## PP_0586, Heavy metal translocating P-type ATPase in Pseudomonas putida

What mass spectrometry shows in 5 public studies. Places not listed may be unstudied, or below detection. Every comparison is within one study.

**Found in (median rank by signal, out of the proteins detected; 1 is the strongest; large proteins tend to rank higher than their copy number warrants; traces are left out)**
  cultured cells	rank 910 of 1900 (4 studies, 330 to 980)

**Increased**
  engineered Pseudomonas putida KT2440 strain 2162 cells | fleQ deletion vs parent strain | 1.8x (n=4)

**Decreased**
  engineered Pseudomonas putida KT2440 strain 2162 cells | gacA deletion vs parent strain | 2.9x (n=4)
  Pseudomonas putida KT2440 engineered strain 2595 | 24 h vs 8 h in deepwell plates | 1.6x (n=3)
  Pseudomonas putida KT2440 engineered strain 2595 | 48 h vs 8 h in deepwell plates | 1.8x (n=3)
  Pseudomonas putida KT2440 engineered strain 2595 | 48 h vs 8 h in tubes | 2.2x (n=3)
  genome-reduced Pseudomonas putida KT2440 SEM1.4 cells grown on acetate minimal medium | gacA E197K and fabB L77P double mutant vs parental strain, both grown in 100 mM acetate | quantified only in Parental (n=4)